== PPP1R2, Protein phosphatase inhibitor 2, Bos taurus ==

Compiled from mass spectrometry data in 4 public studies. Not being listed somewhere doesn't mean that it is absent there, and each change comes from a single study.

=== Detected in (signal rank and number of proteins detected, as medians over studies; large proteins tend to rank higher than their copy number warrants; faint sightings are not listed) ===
• testis — #630 of 4400 (1 study)
• vitreous humor — #390 of 1200 (1 study)
• anterior pituitary — #1400 of 3800 (1 study)
• myoblasts — #2300 of 4800 (1 study)